# ZMYM4, Zinc finger MYM-type protein 4, Homo sapiens (entries 1 to 258 of 516)

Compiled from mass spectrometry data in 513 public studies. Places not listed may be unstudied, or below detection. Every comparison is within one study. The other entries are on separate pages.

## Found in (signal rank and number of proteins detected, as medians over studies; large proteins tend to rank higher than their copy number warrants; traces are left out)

  A549 cells (Homo sapiens with Influenza B virus) [#290 of 5300 (1 study)]
  D283 Med cells [#500 of 9600 (1 study)]
  embryoid bodies [#560 of 7200 (1 study)]
  iPSC-derived neural cells [#660 of 8300 (1 study)]
  iPSC-derived neuronal cells [#1100 of 7600 (1 study)]
  MEL202 R625G-DEG cells [#1200 of 7900 (1 study)]
  K029A cells [#1100 of 6600 (1 study)]
  NCI-H929 cells [#1200 of 8500 (1 study)]
  teratoma [#800 of 3400 (1 study)]
  LNCaP AI cells [#1200 of 6700 (1 study)]
  Flp-In T-REx 293 cells [#1300 of 8300 (1 study)]
  OCI-Ly1 cells [#1300 of 7900 (1 study)]
  BT-20 cells [#1300 of 8100 (1 study)]
  lung tumor [#1300 of 6800 (2 studies, 200 to 2300)]
  MDA-MB-468 cells [#1300 of 6700 (3 studies, 1000 to 1800)]
  SCC61 cells [#910 of 3300 (1 study)]
  JJN-3 cells [#1500 of 8400 (1 study)]
  KBM-7 cells [#1400 of 7500 (1 study)]
  cultured breast cell line [#1400 of 6900 (1 study)]
  COR-L24 cells [#1500 of 8500 (1 study)]
  head and neck squamous cell carcinoma tumor [#1600 of 9200 (1 study)]
  NALM-6 cells [#1600 of 8100 (1 study)]
  embryonic stem cells [#1500 of 7100 (6 studies, 850 to 3800)]
  LM2 cells [#1500 of 7400 (1 study)]
  TT cells [#1800 of 8100 (1 study)]
  RC-K8 cells [#1700 of 7800 (1 study)]
  stem cell-derived cerebral organoids [#1500 of 5600 (1 study)]
  ovarian clear cell carcinoma cells [#1600 of 6100 (1 study)]
  AGS cells [#1500 of 5300 (3 studies, 1300 to 4400)]
  neural stem cells [#1900 of 8400 (2 studies, 1900 to 2000)]
  THP-1 macrophages (Homo sapiens with Vaccinia virus) [#1800 of 7200 (1 study)]
  1BR3-hTERT cells [#1900 of 7400 (1 study)]
  pancreatic cancer cells [#1700 of 6300 (3 studies, 1100 to 3200)]
  NCI-H1568 cells [#1900 of 7200 (1 study)]
  ARPE-19 cells [#2000 of 8300 (1 study)]
  293T cells [#2000 of 7600 (1 study)]
  293T cells (Homo sapiens with Severe acute respiratory syndrome coronavirus 2) [#2000 of 7600 (1 study)]
  KYSE-270 cells [#2100 of 8300 (1 study)]
  T-ALL cells [#2000 of 7500 (1 study)]
  A549 cells (Homo sapiens with Influenza A virus) [#2200 of 8800 (2 studies, 630 to 3700)]
  neural progenitor cells [#2000 of 7300 (3 studies, 1800 to 2100)]
  TIG-3 cells [#1900 of 6700 (1 study)]
  BT-549 cells [#2000 of 7200 (2 studies, 1400 to 2600)]
  induced pluripotent stem cells [#2100 of 7700 (15 studies, middle half 1800 to 2700)]
  Ewing sarcoma cells [#2000 of 7300 (1 study)]
  HT-1080 cells [#2200 of 8500 (2 studies, 2100 to 2300)]
  MDA-MB-231-LM2 cells [#1800 of 5600 (1 study)]
  Huh7 cells (Homo sapiens with Severe acute respiratory syndrome coronavirus 2) [#2200 of 7600 (1 study)]
  iPSC-derived retinal pigment epithelium [#2200 of 7600 (1 study)]
  N/TERT-1 keratinocytes [#2100 of 6900 (1 study)]
  A673 cells [#2000 of 6300 (1 study)]
  iPSC-derived cardiac cells [#2100 of 6800 (1 study)]
  Merkel cell carcinoma xenograft tumor (Homo sapiens with Mus musculus) [#2700 of 11000 (1 study)]
  hESC-derived organoids [#2200 of 7200 (1 study)]
  SU.86.86 cells [#2400 of 7900 (1 study)]
  iPSC-derived microglia [#2100 of 6500 (1 study)]
  CD34+ hematopoietic stem/progenitor cells [#2200 of 7000 (1 study)]
  fibroblasts (Homo sapiens with Human betaherpesvirus 5) [#2300 of 6900 (1 study)]
  foreskin fibroblasts [#2300 of 7200 (1 study)]
  iPSC-derived cardiomyocytes [#2600 of 8600 (2 studies, 2200 to 2900)]
  SNU-C5 cells (Homo sapiens with Escherichia coli) [#2600 of 9100 (1 study)]
  macrophages [#1700 of 3900 (1 study)]
  dermal microvascular endothelial cells [#2200 of 6500 (1 study)]
  VCaP cells [#2200 of 6300 (2 studies, 2000 to 2500)]
  cancer cell lines [#2400 of 6900 (2 studies, 1400 to 3300)]
  Ishikawa cells [#2100 of 5400 (2 studies, 1600 to 2600)]
  neural stem cell spheroids [#1500 of 2600 (1 study)]
  lentoid bodies [#2700 of 8700 (1 study)]
  OV231 cells [#2500 of 7200 (1 study)]
  HCT-15 cells [#2100 of 5400 (1 study)]
  MIA PaCa-2 cells [#2400 of 6500 (6 studies, 950 to 4200)]
  induced neurons [#2600 of 7600 (3 studies, 2000 to 3300)]
  renal proximal tubular epithelial cells [#2600 of 7500 (1 study)]
  HEK293T cells [#2300 of 6300 (30 studies, middle half 1800 to 3300)]
  renal proximal tubular epithelial cells (Homo sapiens with BK polyomavirus) [#2600 of 7500 (1 study)]
  SNU-C5 cells [#2600 of 8000 (1 study)]
  cervical squamous cell carcinoma cells [#2400 of 6300 (1 study)]
  GSC456 glioblastoma stem cells [#2500 of 7000 (1 study)]
  telencephalic organoids [#2300 of 5900 (1 study)]
  SK-BR-3 cells [#2200 of 5700 (2 studies, 1700 to 2700)]
  SCC13 cells [#2000 of 4400 (1 study)]
  A549-hACE2 cells [#2500 of 6700 (1 study)]
  A549-hACE2 cells (Homo sapiens with Severe acute respiratory syndrome coronavirus 2) [#2500 of 6700 (1 study)]
  SET-2 cells [#2300 of 5900 (1 study)]
  Huh7 cells (Homo sapiens with MERS coronavirus) [#2500 of 6900 (1 study)]
  DAOY cells [#2500 of 7000 (1 study)]
  double-positive cells [#2300 of 5800 (1 study)]
  H9 embryonic stem cells [#2100 of 4600 (1 study)]
  valve interstitial cells [#2700 of 7600 (1 study)]
  brain organoids (Homo sapiens with Oropouche virus) [#2300 of 5200 (1 study)]
  LS180 cells [#3300 of 11000 (1 study)]
  fibroblasts (Homo sapiens with Murine respirovirus) [#2700 of 7300 (1 study)]
  SK-N-BE(2) cells (Homo sapiens with Human alphaherpesvirus 3) [#2400 of 5600 (1 study)]
  RKO cells [#2600 of 7000 (5 studies, 1600 to 4000)]
  neurons [#2400 of 5800 (1 study)]
  urothelial cells (Homo sapiens with BK polyomavirus) [#2800 of 7500 (1 study)]
  MD55A3 cells [#2800 of 7700 (1 study)]
  osteosarcoma cells [#2700 of 7100 (1 study)]
  Huh7 cells (Homo sapiens with SARS coronavirus) [#2600 of 6500 (1 study)]
  medulloblastoma [#2800 of 7700 (2 studies, 2500 to 3100)]
  glioma stem cells [#3000 of 8500 (2 studies, 2000 to 3900)]
  HAP1 cells [#2700 of 7000 (10 studies, middle half 2100 to 3600)]
  SH-SY5Y cells [#2800 of 7500 (11 studies, middle half 2400 to 3400)]
  QBI-293 cells [#2700 of 7000 (1 study)]
  urothelial cells [#2800 of 7500 (1 study)]
  ERα-CALUX cells [#2200 of 4700 (1 study)]
  U1 cells (Homo sapiens with Human immunodeficiency virus 1) [#2600 of 6400 (1 study)]
  HEL92.1.7 cells [#2500 of 5800 (1 study)]
  iPS cells [#2200 of 4300 (3 studies, 2000 to 4400)]
  IMR-32 cells [#1900 of 3200 (1 study)]
  colorectal cancer organoids [#2600 of 6200 (1 study)]
  H460 cells [#2700 of 6500 (1 study)]
  MNT-1 cells [#2500 of 5800 (2 studies, 150 to 4900)]
  PANC-1 cells [#3000 of 7800 (3 studies, 2800 to 4500)]
  ventricular zone [#1700 of 2600 (1 study)]
  MM6 cells [#2600 of 5900 (1 study)]
  prostate cancer cells [#3100 of 8400 (2 studies, 2800 to 3400)]
  1321N1 cells [#3500 of 11000 (1 study)]
  U937 cells [#2600 of 6100 (4 studies, 1100 to 2800)]
  TEX cells [#2800 of 6800 (1 study)]
  medulloblastoma tumor [#3100 of 8300 (1 study)]
  NT2-D1 cells [#2400 of 4800 (1 study)]
  U2OS cells [#2800 of 6700 (11 studies, middle half 1700 to 3700)]
  RH36 cells [#2200 of 4300 (1 study)]
  SEM cells [#3100 of 8100 (1 study)]
  Caco-2 cells [#2900 of 7100 (2 studies, 1500 to 4300)]
  fibroblasts [#3000 of 7300 (3 studies, 2700 to 3100)]
  HEK293 cells [#2900 of 6800 (36 studies, middle half 2100 to 3400)]
  MOLT-4 cells [#2600 of 5600 (2 studies, 2400 to 2800)]
  THP-1 macrophages [#2800 of 6300 (2 studies, 2000 to 3600)]
  HFFF-TERT fibroblasts [#2900 of 6900 (2 studies, 2000 to 3800)]
  HCT116 cells [#2900 of 6700 (19 studies, middle half 2300 to 3400)]
  K562 cells [#2900 of 6500 (18 studies, middle half 2400 to 3300)]
  OCI cells [#1800 of 2600 (1 study)]
  iPSC-derived astrocytes (Homo sapiens with JC polyomavirus) [#3100 of 7600 (1 study)]
  T47D cells [#2800 of 6200 (2 studies, 2100 to 3600)]
  HFFF-TERT fibroblasts (Homo sapiens with Vaccinia virus) [#3000 of 6900 (2 studies, 2000 to 4000)]
  Flp-In 293 cells [#3100 of 7700 (1 study)]
  iPSC-derived midbrain progenitor cells [#2900 of 6700 (1 study)]
  GP2d cells [#2800 of 6200 (1 study)]
  MV4-11 cells [#3000 of 6700 (5 studies, 2200 to 4900)]
  CD4+ T cells [#3200 of 7700 (1 study)]
  mesangial cells [#3000 of 6800 (1 study)]
  iPSC-derived cardiomyocyte differentiation culture [#2400 of 4400 (1 study)]
  hTERT RPE-1 cells [#3200 of 7800 (2 studies, 2800 to 3700)]
  acute myeloid leukemia cells [#2400 of 4300 (1 study)]
  Mono-Mac-6 cells [#2900 of 6000 (1 study)]
  trophectoderm-like cells [#3500 of 8600 (1 study)]
  GAMG cells [#3100 of 7000 (2 studies, 2800 to 3400)]
  giant cell tumor of bone cells [#3100 of 7000 (1 study)]
  EOL-1 cells [#2900 of 5900 (1 study)]
  OCI-AML2 cells [#2700 of 5200 (2 studies, 2600 to 2800)]
  LP-1 cells [#3400 of 8100 (1 study)]
  pluripotent stem cells [#2800 of 5600 (1 study)]
  kidney tubular epithelial cells [#3600 of 9200 (1 study)]
  Kasumi-1 cells [#2500 of 4500 (3 studies, 2200 to 2600)]
  AML cells [#2900 of 5700 (3 studies, 890 to 3200)]
  MCF7 cells [#3300 of 7300 (12 studies, middle half 2800 to 4200)]
  HFFF-TERT fibroblasts (Homo sapiens with Human betaherpesvirus 5) [#3200 of 7000 (2 studies, 2300 to 4100)]
  breast tumor [#2600 of 4600 (1 study)]
  bone marrow mesenchymal stem cells [#3200 of 7100 (1 study)]
  KG-1 cells [#3000 of 6000 (1 study)]
  MM.1S cells [#3200 of 7000 (3 studies, 3000 to 4400)]
  NB4 cells [#3000 of 6000 (1 study)]
  T-REx-293 cells [#3200 of 7100 (2 studies, 3200 to 3300)]
  THP-1 cells [#3000 of 6100 (10 studies, middle half 2600 to 3400)]
  skin fibroblasts [#3100 of 6500 (2 studies, 2200 to 4000)]
  HaCaT cells (Homo sapiens with Human alphaherpesvirus 1) [#2900 of 5800 (1 study)]
  OPM-2 cells [#3500 of 8100 (1 study)]
  22Rv1 cells [#2900 of 5600 (6 studies, 1700 to 4000)]
  HL-60 cells [#3000 of 5800 (2 studies, 2900 to 3000)]
  RD cells [#3400 of 7700 (2 studies, 2300 to 4500)]
  KG-1a cells [#3000 of 6000 (1 study)]
  UT-7 cells [#3000 of 5900 (1 study)]
  Huh7 cells [#3400 of 7600 (7 studies, 2100 to 5700)]
  SK-MEL-28 cells [#4100 of 11000 (1 study)]
  RS4;11 cells [#3000 of 5800 (1 study)]
  PLB-985 cells [#3000 of 5900 (1 study)]
  MDA-MB-231 cells [#3200 of 6600 (11 studies, middle half 2300 to 3700)]
  OCI-AML3 cells [#2900 of 5200 (2 studies)]
  NCI-H292 cells [#3100 of 6000 (1 study)]
  HCCLM3 cells [#3100 of 5800 (1 study)]
  OCI-AML5 cells [#3100 of 5900 (1 study)]
  NB1 cells [#3700 of 8300 (2 studies, 2100 to 5200)]
  HD-MB03 cells [#2600 of 4300 (2 studies, 2300 to 3000)]
  T2 cells [#2800 of 4700 (1 study)]
  endothelial colony forming cells [#3700 of 8300 (1 study)]
  iPSC-derived cardioids [#2700 of 4600 (1 study)]
  OVCAR-3 cells [#3800 of 8700 (2 studies, 2900 to 4600)]
  SUM159PT cells [#3100 of 6000 (4 studies, 1200 to 4100)]
  DLD-1 cells [#3800 of 8900 (3 studies, 3000 to 5100)]
  HEK293 Flp-In cells [#3700 of 8400 (1 study)]
  cardiac organoids [#3300 of 6600 (1 study)]
  HEL cells [#3000 of 5500 (1 study)]
  PL-21 cells [#3100 of 5700 (1 study)]
  143B cells [#2800 of 4500 (1 study)]
  retinal pigment epithelium [#3500 of 7100 (1 study)]
  HT-29 cells [#3500 of 7500 (5 studies, 1500 to 4400)]
  ME-1 cells [#3100 of 5800 (1 study)]
  SW1990 cells [#3500 of 7000 (1 study)]
  VL-17A cells [#3200 of 6100 (1 study)]
  MAST109 cells [#3900 of 8700 (1 study)]
  Mast97 cells [#3900 of 8700 (1 study)]
  SIG-M5 cells [#3200 of 5800 (1 study)]
  osteoblasts [#3500 of 7100 (1 study)]
  A431 cells [#3800 of 8000 (2 studies, 3300 to 4200)]
  soleus muscle [#3200 of 5800 (1 study)]
  A375 cells [#3600 of 7100 (6 studies, 2500 to 4600)]
  MEG-01 cells [#3600 of 7300 (2 studies, 3400 to 3800)]
  cortical organoids [#3100 of 5400 (2 studies, 2400 to 3800)]
  iPSC-derived dopaminergic neurons [#4000 of 8800 (1 study)]
  SKM-1 cells [#3300 of 6000 (1 study)]
  peripheral blood leukocytes [#2700 of 4100 (1 study)]
  EA.hy926 cells [#3800 of 7900 (2 studies, 3100 to 4500)]
  A549 cells [#3600 of 7200 (10 studies, middle half 3000 to 4100)]
  Hep3B2.1-7 cells [#3500 of 6600 (1 study)]
  cultured cancer cells [#3900 of 8300 (1 study)]
  pancreatic tumor [#3900 of 8200 (2 studies, 2600 to 5200)]
  HLE-B3 cells [#2900 of 4600 (1 study)]
  LGG275 astrocytoma cells [#3200 of 5300 (1 study)]
  tumor [#3400 of 6200 (1 study)]
  MCF10A cells [#3600 of 6800 (4 studies, 1500 to 4600)]
  LM3 cells [#3200 of 5300 (1 study)]
  HUVEC-CS cells [#3400 of 5900 (1 study)]
  pancreatic neuroendocrine neoplasm [#3700 of 7000 (1 study)]
  SaOS-2 cells [#3700 of 7000 (1 study)]
  Hs 578T cells [#3300 of 5600 (2 studies, 3200 to 3500)]
  HFFF2 cells (Homo sapiens with Human betaherpesvirus 5) [#3700 of 6800 (1 study)]
  ML-2 cells [#3400 of 5800 (1 study)]
  HaCaT cells [#4100 of 8400 (3 studies, 2900 to 5700)]
  SNU-423 cells [#3700 of 6600 (1 study)]
  A2780 cells [#3900 of 7600 (2 studies, 3500 to 4300)]
  SK-N-BE(2) cells [#3700 of 6600 (2 studies, 2000 to 5300)]
  UM-UC-3 cells [#3200 of 5200 (1 study)]
  LPS141 cells [#3700 of 6600 (1 study)]
  KM12L4a cells [#3400 of 5600 (1 study)]
  BLM cells [#4000 of 7700 (1 study)]
  HFFF2 cells [#3700 of 6700 (1 study)]
  HPAC cells [#3600 of 6100 (1 study)]
  KCNR cells [#4200 of 8700 (1 study)]
  mesenchymal stem cells [#3800 of 6900 (2 studies, 3600 to 4000)]
  peripheral blood AML blasts [#3400 of 5500 (1 study)]
  DKFZ-BT40 cells [#3400 of 5600 (1 study)]
  MCF7 and T47D cells [#4000 of 7400 (1 study)]
  cerebral organoids [#3900 of 7200 (4 studies, 1900 to 4200)]
  iPSC-derived astrocytes [#3600 of 6100 (2 studies, 3200 to 4000)]
  glioblastoma cells [#4300 of 8700 (2 studies, 1600 to 7000)]
  THP-1 cells (Homo sapiens with Semliki Forest virus) [#3200 of 4900 (1 study)]
  mobilized peripheral blood CD34+ cells [#4200 of 8300 (1 study)]
  LNCaP cells [#3700 of 6400 (4 studies, 2200 to 5000)]
  cancer-associated fibroblasts [#3700 of 6400 (1 study)]
  granulosa cells [#3200 of 4600 (1 study)]
  MOLM-13 cells [#4100 of 7600 (2 studies, 3400 to 4800)]
  HEK293T cells (Homo sapiens with Severe acute respiratory syndrome coronavirus 2) [#3400 of 5200 (1 study)]
  SW620 cells [#4000 of 7200 (2 studies, 3900 to 4000)]
  EBC-1 cells [#3900 of 7100 (1 study)]
  metastatic pancreatic ductal adenocarcinoma tumor [#3900 of 7000 (1 study)]
  Jurkat cells [#3900 of 6800 (11 studies, middle half 2800 to 4300)]